Srd5a3 Polyprenal reductase, Rattus norvegicus

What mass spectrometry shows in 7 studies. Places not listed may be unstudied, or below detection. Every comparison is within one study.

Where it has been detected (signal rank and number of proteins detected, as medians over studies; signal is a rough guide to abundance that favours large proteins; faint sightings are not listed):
NR8383 cells [rank 3200 of 6000 (1 study)]
bone marrow mesenchymal stromal cells [rank 3500 of 7300 (1 study)]
frontal cortex [rank 4000 of 6700 (1 study)]
heart [rank 4600 of 6700 (1 study)]
INS-1E cells [rank 5800 of 10000 (1 study)]

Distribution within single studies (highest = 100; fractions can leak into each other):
fractions of INS-1E cells: membranes 100, whole 28, nucleus 19

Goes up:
angiotumoroids of primary rat breast tumor cells co-cultured with adipose-derived microvascular fragments in low-attachment culture vs spheroids of rat adipose-derived microvascular fragments grown in low-attachment culture; angiotumoroid (tumor cells plus microvascular fragments) vs microvascular fragment spheroid: 1.7× (n=4)

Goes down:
membrane-enriched fraction of rat L6 myoblast cell line differentiated into myotubes; 3 days of differentiation vs undifferentiated myoblasts: 1.5× (n=3)
membrane-enriched fraction of rat L6 myoblast cell line differentiated into myotubes; 7-day myotubes vs undifferentiated myoblasts: 1.7× (n=3)

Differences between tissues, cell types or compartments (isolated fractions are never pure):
Rattus norvegicus INS-1E cells; membrane fraction vs total lysate: 2.9× higher (n=3)